myo6a, Unconventional myosin-VI in Danio rerio

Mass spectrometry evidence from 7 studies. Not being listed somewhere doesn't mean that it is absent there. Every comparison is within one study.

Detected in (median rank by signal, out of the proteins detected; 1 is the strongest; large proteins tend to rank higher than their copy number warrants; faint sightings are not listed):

- larva: no. 800 of 6000 (1 study)
- gastrointestinal tract: no. 430 of 1700 (1 study)
- sperm: no. 780 of 4700 (1 study)
- embryo: no. 1200 of 3800 (1 study)
- larval trunk: no. 2800 of 5700 (1 study)
- liver: no. 2800 of 5200 (1 study)
- PAC2 cells: no. 4100 of 6400 (1 study)